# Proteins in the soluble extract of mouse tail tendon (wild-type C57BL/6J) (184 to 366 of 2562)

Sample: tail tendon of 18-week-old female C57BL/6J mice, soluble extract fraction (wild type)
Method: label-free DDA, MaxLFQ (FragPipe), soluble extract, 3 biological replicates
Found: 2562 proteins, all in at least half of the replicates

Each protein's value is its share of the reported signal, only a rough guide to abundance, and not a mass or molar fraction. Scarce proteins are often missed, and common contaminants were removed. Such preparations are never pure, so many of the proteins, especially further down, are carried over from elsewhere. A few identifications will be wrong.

ATP-dependent RNA helicase DDX1 (Ddx1): 680 ppm, annotated in: nucleus and cytoplasm; Filamin-A (Flna): 680 ppm, annotated in: cytoplasm and cell cortex; Myosin-6 (Myh6): 680 ppm, annotated in: cytoplasm and myofibril; Formin-binding protein 1 (Fnbp1): 670 ppm, seen in 2 of 3, annotated in: cytoplasm and cytoskeleton; Calnexin (Canx): 660 ppm, annotated in: endoplasmic reticulum and mitochondrion; Titin (Ttn): 660 ppm, annotated in: cytoplasm and nucleus; Small ribosomal subunit protein uS3 (Rps3): 660 ppm, annotated in: cytoplasm and nucleus; SPARC (Sparc): 660 ppm, annotated in: secreted and extracellular space; Large ribosomal subunit protein eL18 (Rpl18): 660 ppm, annotated in: cytoplasm and cytosol; Dolichyl-diphosphooligosaccharide--protein glycosyltransferase subunit 1 (Rpn1): 660 ppm, annotated in: endoplasmic reticulum; Protein disulfide-isomerase TMX3 (Tmx3): 660 ppm, annotated in: endoplasmic reticulum; Small ribosomal subunit protein uS8 (Rps15a): 660 ppm, annotated in: cytoplasm and nucleus; Integrin beta-4 (Itgb4): 650 ppm, annotated in: cell membrane and cell junction; Pyrroline-5-carboxylate reductase 1, mitochondrial (Pycr1): 650 ppm, annotated in: mitochondrion; Troponin T, fast skeletal muscle (Tnnt3): 650 ppm; Peptidyl-prolyl cis-trans isomerase B (Ppib): 640 ppm, annotated in: endoplasmic reticulum and melanosome; Importin subunit beta-1 (Kpnb1): 640 ppm, annotated in: cytoplasm and nucleus; RNA transcription, translation and transport factor protein (RTRAF): 640 ppm, annotated in: nucleus and cytoplasm; Annexin (Anxa6): 630 ppm; 182 kDa tankyrase-1-binding protein (Tnks1bp1): 630 ppm, annotated in: nucleus and cytoplasm; Small ribosomal subunit protein eS25 (Rps25): 630 ppm, annotated in: cytoplasm.
Tropomyosin 3, related sequence 7 (Tpm3-rs7): 630 ppm; Non-selective voltage-gated ion channel VDAC1 (Vdac1): 620 ppm, annotated in: mitochondrion and cell membrane; Peroxiredoxin-1 (Prdx1): 620 ppm, annotated in: cytoplasm; Acetyl-CoA acetyltransferase, mitochondrial (Acat1): 610 ppm, annotated in: mitochondrion; Serine/threonine-protein kinase MRCK beta (Cdc42bpb): 610 ppm, annotated in: cytoplasm and cell membrane; Serotransferrin (Tf): 610 ppm, annotated in: secreted; Coatomer subunit beta (Copb1): 610 ppm, annotated in: cytoplasm and Golgi; Ras-related protein Rab-5C (Rab5c): 600 ppm, annotated in: cell membrane and early endosome membrane; NADH dehydrogenase [ubiquinone] 1 alpha subcomplex subunit 10, mitochondrial (Ndufa10): 600 ppm, annotated in: mitochondrion; Neural cell adhesion molecule 1 (Ncam1): 600 ppm; Large ribosomal subunit protein uL15 (Rpl27a): 590 ppm, annotated in: cytoplasm; Protein S100-A10 (S100a10): 590 ppm; Protein RUFY3 (Rufy3): 580 ppm, annotated in: cytoplasm and endomembrane system; Transketolase (Tkt): 580 ppm; ADP/ATP translocase 2 (Slc25a5): 580 ppm, annotated in: mitochondrion and membrane; Inter-alpha-trypsin inhibitor heavy chain H2 (Itih2): 570 ppm, annotated in: secreted; Mannosyl-oligosaccharide glucosidase (Mogs): 570 ppm, annotated in: endoplasmic reticulum; Unconventional myosin-Ic (Myo1c): 560 ppm, annotated in: cytoplasm and nucleus; Four and a half LIM domains protein 1 (Fhl1): 560 ppm, annotated in: cytoplasm and nucleus; Alpha-actinin-2 (Actn2): 560 ppm, annotated in: cytoplasm and myofibril; Neurofilament heavy polypeptide (Nefh): 560 ppm, annotated in: cytoplasm and cytoskeleton.
Large ribosomal subunit protein uL5 (Rpl11): 560 ppm, annotated in: nucleus and nucleolus; Thyroid hormone receptor interactor 11 (Trip11): 560 ppm; Annexin A11 (Anxa11): 550 ppm, annotated in: cytoplasm and melanosome; Clathrin heavy chain 1 (Cltc): 550 ppm, annotated in: cytoplasmic vesicle membrane and membrane; Large ribosomal subunit protein eL14 (Rpl14): 550 ppm, annotated in: cytoplasm; Small ribosomal subunit protein uS10 (Rps20): 550 ppm, annotated in: cytoplasm; ADP-ribosylation factor 4 (Arf4): 540 ppm, annotated in: Golgi and membrane; Synaptic vesicle membrane protein VAT-1 homolog (Vat1): 540 ppm, annotated in: cytoplasm and mitochondrion; Small ribosomal subunit protein eS4 (Rps4x): 540 ppm, annotated in: cytoplasm and nucleus; Fibulin-5 (Fbln5): 540 ppm, annotated in: secreted and extracellular space; Receptor expression-enhancing protein (Reep5): 540 ppm; Transitional endoplasmic reticulum ATPase (Vcp): 540 ppm, annotated in: cytoplasm and cytosol; Ribosomal protein (Rpl10a): 530 ppm; Clathrin interactor 1 (Clint1): 530 ppm; Heterogeneous nuclear ribonucleoprotein A1 (Hnrnpa1): 530 ppm, annotated in: nucleus and cytoplasm; Small ribosomal subunit protein uS9 (Rps16): 530 ppm, annotated in: cytoplasm and nucleus; Heterogeneous nuclear ribonucleoprotein A3 (Hnrnpa3): 530 ppm, annotated in: nucleus; Metastasis-associated protein MTA2 (Mta2): 520 ppm, annotated in: nucleus; Atlastin-3 (Atl3): 520 ppm, annotated in: endoplasmic reticulum; Small ribosomal subunit protein uS13 (Rps18): 520 ppm, annotated in: cytoplasm; Pyruvate dehydrogenase E1 component subunit alpha, somatic form, mitochondrial (Pdha1): 510 ppm, annotated in: mitochondrion.
Large ribosomal subunit protein eL13 (Rpl13): 510 ppm, annotated in: cytoplasm; Ras GTPase-activating-like protein IQGAP1 (Iqgap1): 510 ppm, annotated in: cell membrane and nucleus; 60 kDa heat shock protein, mitochondrial (Hspd1): 510 ppm, annotated in: mitochondrion; Alpha-crystallin B chain (Cryab): 500 ppm, annotated in: cytoplasm and cytosol; Heterogeneous nuclear ribonucleoproteins A2/B1 (Hnrnpa2b1): 490 ppm, annotated in: nucleus and nucleoplasm; CD63 antigen (Cd63): 490 ppm, annotated in: cell membrane and lysosome; Regulator of nonsense transcripts 1 (Upf1): 490 ppm, annotated in: cytoplasm and p-body; Serpin B6 (Serpinb6): 490 ppm, annotated in: cytoplasm; Solute carrier family 25 member 3 (Slc25a3): 490 ppm, annotated in: mitochondrion; Integrin alpha-6 (Itga6): 490 ppm, annotated in: cell membrane; Large ribosomal subunit protein uL24 (Rpl26): 490 ppm, annotated in: cytoplasm; Complement C1q tumor necrosis factor-related protein 3 (C1qtnf3): 490 ppm, annotated in: secreted; Collagen alpha-1(XV) chain (Col15a1): 480 ppm, annotated in: secreted and extracellular space; Small ribosomal subunit protein eS6 (Rps6): 480 ppm, annotated in: cytoplasm and nucleus; Large ribosomal subunit protein eL34 (Rpl34): 480 ppm, annotated in: cytoplasm and cytosol; Alpha-actinin-1 (Actn1): 480 ppm, annotated in: cytoplasm and cytoskeleton; Myosin, light chain 12A, regulatory, non-sarcomeric (Myl12a): 480 ppm; Plasminogen (Plg): 480 ppm, annotated in: secreted; Extracellular superoxide dismutase [Cu-Zn] (Sod3): 480 ppm, annotated in: secreted and extracellular space; Annexin A1 (Anxa1): 480 ppm, annotated in: nucleus and cytoplasm; Glutathione peroxidase 3 (Gpx3): 470 ppm, annotated in: secreted.
Isocitrate dehydrogenase [NADP], mitochondrial (Idh2): 470 ppm, annotated in: mitochondrion; Laminin subunit beta-2 (Lamb2): 470 ppm, annotated in: secreted and extracellular space; Cell division control protein 42 homolog (Cdc42): 470 ppm, annotated in: cell membrane and midbody; Small ribosomal subunit protein uS17 (Rps11): 470 ppm, annotated in: cytoplasm and nucleus; Ras-related protein Rab-1A (Rab1a): 470 ppm, annotated in: Golgi and endoplasmic reticulum; ATP synthase peripheral stalk subunit b, mitochondrial (Atp5pb): 470 ppm, annotated in: mitochondrion; Large ribosomal subunit protein uL6 (Rpl9): 470 ppm, annotated in: cytoplasm; Tropomyosin alpha-1 chain (Tpm1): 470 ppm, annotated in: cytoplasm and cytoskeleton; Sarcoplasmic/endoplasmic reticulum calcium ATPase 2 (Atp2a2): 470 ppm, annotated in: endoplasmic reticulum and sarcoplasmic reticulum membrane; Myosin light polypeptide 6 (Myl6): 470 ppm; 26S proteasome non-ATPase regulatory subunit 12 (Psmd12): 460 ppm; Talin-1 (Tln1): 460 ppm, annotated in: cell projection and ruffle membrane; Large ribosomal subunit protein uL29 (Rpl35): 460 ppm, annotated in: cytoplasm; Small ribosomal subunit protein RACK1 (Rack1): 460 ppm, annotated in: cell membrane and cytoplasm; C-type lectin domain family 11 member A (Clec11a): 460 ppm, annotated in: cytoplasm and secreted; Small ribosomal subunit protein uS4 (Rps9): 460 ppm, annotated in: cytoplasm and nucleus; Large ribosomal subunit protein eL27 (Rpl27): 460 ppm, annotated in: cytoplasm and cytosol; EGF-containing fibulin-like extracellular matrix protein 1 (Efemp1): 460 ppm, annotated in: secreted and extracellular space; Ras-related protein Rab-7a (Rab7a): 460 ppm, annotated in: cytoplasmic vesicle and phagosome membrane; Cofilin-1 (Cfl1): 450 ppm, annotated in: nucleus and cytoplasm; Small ribosomal subunit protein uS5 (Rps2): 450 ppm, annotated in: cytoplasm and nucleus.
26S proteasome non-ATPase regulatory subunit 1 (Psmd1): 450 ppm; RNA-binding protein 3 (Rbm3): 450 ppm, annotated in: nucleus and cytoplasm; Phosphoglycerate kinase 1 (Pgk1): 450 ppm, annotated in: cytoplasm and cytosol; Alpha-enolase (Eno1): 450 ppm, annotated in: cytoplasm and cell membrane; ATP synthase peripheral stalk subunit d, mitochondrial (Atp5pd): 440 ppm, annotated in: mitochondrion; Protein transport protein Sec61 subunit alpha isoform 1 (Sec61a1): 440 ppm, annotated in: endoplasmic reticulum; Fibrinogen gamma chain (Fgg): 440 ppm, annotated in: secreted; Integrin beta-1 (Itgb1): 430 ppm, annotated in: cell membrane and cell projection; Small nuclear ribonucleoprotein Sm D2 (Snrpd2): 430 ppm, annotated in: cytoplasm and cytosol; Golgi apparatus protein 1 (Glg1): 430 ppm, annotated in: cell membrane and Golgi; ATP synthase F(0) complex subunit e, mitochondrial (Atp5me): 430 ppm, annotated in: mitochondrion; DENN domain-containing protein 4C (Dennd4c): 430 ppm, annotated in: cytoplasmic vesicle membrane and cell membrane; Septin-2 (Septin2): 430 ppm, annotated in: cytoplasm and cytoskeleton; RNA-binding protein 14 (Rbm14): 430 ppm, annotated in: nucleus and nucleolus; Prostaglandin F2 receptor negative regulator (Ptgfrn): 430 ppm, annotated in: endoplasmic reticulum and Golgi; Ras-related protein Rab-2A (Rab2a): 430 ppm, annotated in: endoplasmic reticulum and melanosome; Creatine kinase M-type (Ckm): 420 ppm, annotated in: cytoplasm; Creatine kinase B-type (Ckb): 420 ppm, annotated in: cytoplasm and cytosol; Calreticulin (Calr): 420 ppm, annotated in: endoplasmic reticulum and cytoplasm; DnaJ homolog subfamily B member 11 (Dnajb11): 420 ppm, annotated in: endoplasmic reticulum; Ribosome-binding protein 1 (Rrbp1): 420 ppm, annotated in: endoplasmic reticulum.
Eukaryotic initiation factor 4A-I (Eif4a1): 420 ppm, annotated in: cytoplasm and perinuclear region; Large ribosomal subunit protein uL2 (Rpl8): 420 ppm, annotated in: cytoplasm; Small ribosomal subunit protein eS1 (Rps3a): 420 ppm, annotated in: cytoplasm and nucleus; Aconitate hydratase, mitochondrial (Aco2): 420 ppm, annotated in: mitochondrion; Large ribosomal subunit protein uL10 (Rplp0): 420 ppm, annotated in: nucleus and cytoplasm; CD109 antigen (Cd109): 420 ppm, annotated in: cell membrane; Complement C1q tumor necrosis factor-related protein 5 (C1qtnf5): 410 ppm, annotated in: secreted; Trifunctional enzyme subunit alpha, mitochondrial (Hadha): 410 ppm, annotated in: mitochondrion; Plastin-3 (Pls3): 410 ppm, annotated in: cytoplasm; Small ribosomal subunit protein eS26 (Rps26): 410 ppm, annotated in: cytoplasm and cytosol; Calmodulin-1 (Calm1): 410 ppm, annotated in: cytoplasm and cytoskeleton; Cytochrome b-c1 complex subunit 2, mitochondrial (Uqcrc2): 410 ppm, annotated in: mitochondrion; ATP synthase F(1) complex subunit delta, mitochondrial (Atp5f1d): 410 ppm, annotated in: mitochondrion; AHNAK nucleoprotein 2 (Ahnak2): 410 ppm; Regulator of microtubule dynamics protein 3 (Rmdn3): 400 ppm, seen in 2 of 3, annotated in: mitochondrion and cytoplasm; Glutathione S-transferase theta-3 (Gstt3): 400 ppm, annotated in: cytoplasm; Septin-5 (Septin5): 400 ppm, annotated in: cytoplasm and cytoskeleton; CD81 antigen (Cd81): 400 ppm, annotated in: cell membrane and basolateral cell membrane; EH domain-containing protein 1 (Ehd1): 400 ppm, annotated in: recycling endosome membrane and early endosome membrane; Capping actin protein, gelsolin like (Capg): 400 ppm; Myeloid-associated differentiation marker (Myadm): 400 ppm, annotated in: membrane.
Protein transport protein Sec61 subunit beta (Sec61b): 400 ppm, annotated in: endoplasmic reticulum; Small ribosomal subunit protein eS8 (Rps8): 400 ppm, annotated in: cytoplasm and membrane; Large ribosomal subunit protein eL31 (Rpl31): 400 ppm, annotated in: cytoplasm; 14-3-3 protein beta/alpha (Ywhab): 400 ppm, annotated in: cytoplasm and melanosome; Ras-related protein Rab-11B (Rab11b): 400 ppm, annotated in: recycling endosome membrane and cytoplasmic vesicle; Alpha-1-antitrypsin 1-2 (Serpina1b): 400 ppm, annotated in: secreted; Large ribosomal subunit protein eL21 (Rpl21): 400 ppm, annotated in: cytoplasm and cytosol; Myosin regulatory light chain 2, ventricular/cardiac muscle isoform (Myl2): 390 ppm, seen in 2 of 3, annotated in: cytoplasm and myofibril; Alpha-methylacyl-CoA racemase (Amacr): 390 ppm, seen in 2 of 3, annotated in: peroxisome and mitochondrion; Delta-sarcoglycan (Sgcd): 390 ppm, annotated in: cell membrane and sarcolemma; Myosin light chain 3 (Myl3): 390 ppm, seen in 2 of 3; Small ribosomal subunit protein eS19 (Rps19): 390 ppm, annotated in: cytoplasm and nucleus; Cytochrome P450 20A1 (Cyp20a1): 390 ppm, annotated in: membrane; Nucleophosmin (Npm1): 390 ppm, annotated in: nucleus and nucleolus; Thrombospondin-3 (Thbs3): 380 ppm; ATP synthase peripheral stalk subunit OSCP, mitochondrial (Atp5po): 380 ppm, annotated in: mitochondrion; Isocitrate dehydrogenase [NADP] cytoplasmic (Idh1): 380 ppm, annotated in: cytoplasm and cytosol; Threonine--tRNA ligase 1, cytoplasmic (Tars1): 380 ppm, annotated in: cytoplasm; Transthyretin (Ttr): 380 ppm, annotated in: secreted; Translocon-associated protein subunit alpha (Ssr1): 380 ppm, annotated in: endoplasmic reticulum; Advillin (Avil): 380 ppm, seen in 2 of 3, annotated in: cytoplasm and cytoskeleton.
Fibrinogen alpha chain (Fga): 380 ppm, annotated in: secreted; Lysosome-associated membrane glycoprotein 1 (Lamp1): 380 ppm, annotated in: lysosome and endosome membrane; Immunoglobulin heavy constant gamma 2B (Ighg2b): 370 ppm; Translocator protein (Tspo): 370 ppm, annotated in: mitochondrion and membrane; Leukocyte surface antigen CD47 (Cd47): 370 ppm, annotated in: cell membrane; Laminin subunit gamma-1 (Lamc1): 370 ppm; Dolichyl-diphosphooligosaccharide--protein glycosyltransferase subunit 2 (Rpn2): 370 ppm, annotated in: endoplasmic reticulum; Large ribosomal subunit protein uL14 (Rpl23): 370 ppm, annotated in: cytoplasm; Cytochrome c oxidase subunit 6C (Cox6c): 370 ppm, annotated in: mitochondrion; Small ribosomal subunit protein eS24 (Rps24): 370 ppm, annotated in: cytoplasm and nucleus; EMILIN-1 (Emilin1): 370 ppm, annotated in: secreted and extracellular space; 14-3-3 protein eta (Ywhah): 370 ppm, annotated in: cytoplasm; Large ribosomal subunit protein eL19 (Rpl19): 370 ppm, annotated in: cytoplasm; 3-ketoacyl-CoA thiolase, mitochondrial (Acaa2): 360 ppm, annotated in: mitochondrion; IKBKB interacting protein (Ikbip): 360 ppm.